Sphingomyelins in human A549 cells after doxycycline-induced NRF2 knockdown

A549 lung cancer cells depend on the transcription factor NRF2. In these cells, doxycycline induces an shRNA against NRF2, and the only rescue construct is luciferase, so treatment leaves the cells depleted of NRF2. Cells given 2.5 ng/ml doxycycline for 48 hours were compared with untreated cells by targeted flow-injection tandem mass spectrometry of sphingomyelins.

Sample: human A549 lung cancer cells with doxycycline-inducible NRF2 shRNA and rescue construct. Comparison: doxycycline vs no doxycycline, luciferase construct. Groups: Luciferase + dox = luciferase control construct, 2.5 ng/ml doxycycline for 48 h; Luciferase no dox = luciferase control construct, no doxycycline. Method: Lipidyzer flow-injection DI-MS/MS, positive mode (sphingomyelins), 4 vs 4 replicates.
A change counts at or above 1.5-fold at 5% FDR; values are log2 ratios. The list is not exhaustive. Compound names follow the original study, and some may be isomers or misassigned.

Of 12 compounds compared, 3 were higher and none lower in “Luciferase + dox” than in “Luciferase no dox”.

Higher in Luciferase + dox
SM 18:1;O2/26:1: +0.7, 4/4 agree, q=0.0007; SM 18:1;O2/14:0: +0.6, 4/4 agree, q=0.001; SM 18:1;O2/24:1: +0.6, 4/4 agree, q=0.0007.

Three sphingomyelins rise after NRF2 silencing, including the very long chain SM 24:1 and SM 26:1 and the short chain SM 14:0.